Cricetulus griseus Kif23 – Kinesin-like protein

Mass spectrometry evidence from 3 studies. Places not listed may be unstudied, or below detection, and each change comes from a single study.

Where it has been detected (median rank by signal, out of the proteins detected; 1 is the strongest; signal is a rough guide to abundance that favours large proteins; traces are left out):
• CHO-K1 cells — rank 1800 of 4200 (2 studies, 1200 to 2300)

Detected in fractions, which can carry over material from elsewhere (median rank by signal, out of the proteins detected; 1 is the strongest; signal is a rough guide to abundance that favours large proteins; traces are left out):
• CHO-K1 cells, microvesicles — rank 3 of 300 (1 study)
• CHO-K1 cells, extracellular vesicles — rank 50 of 280 (1 study)

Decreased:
• small extracellular vesicles isolated by ultracentrifugation from the culture broth of CHO-K1 suspension cells in bioreactors | stationary phase vs logarithmic phase | 13-fold (n=2)

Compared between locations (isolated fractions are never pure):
• Cricetulus griseus CHO-K1 cells | small extracellular vesicles vs microvesicles, logarithmic phase | 9.7-fold lower (n=2)
• Cricetulus griseus CHO-K1 cells | small extracellular vesicles vs microvesicles, late death phase | quantified only in MV late death (n=2)